**Alkylglycerone-phosphate synthase (agps) in Danio rerio [Q7ZVJ9]**

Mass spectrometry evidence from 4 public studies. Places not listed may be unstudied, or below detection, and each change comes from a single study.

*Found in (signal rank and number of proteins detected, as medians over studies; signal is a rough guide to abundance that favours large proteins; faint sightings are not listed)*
- PAC2 cells	#1400 of 6400 (1 study)
- ventricle	#2000 of 5000 (1 study)
- atrium	#2600 of 5300 (1 study)
- liver	#3000 of 5200 (1 study)
- larval trunk	#3800 of 5700 (1 study)

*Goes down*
- day 28 (late stationary phase) vs day 4 (early exponential phase) [zebrafish PAC2 embryonic cell line cultured cells]: 1.7x (n=3)
- day 18 (early stationary phase) vs day 7 (mid-exponential phase) [zebrafish PAC2 embryonic cell line cultured cells]: 1.9x (n=3)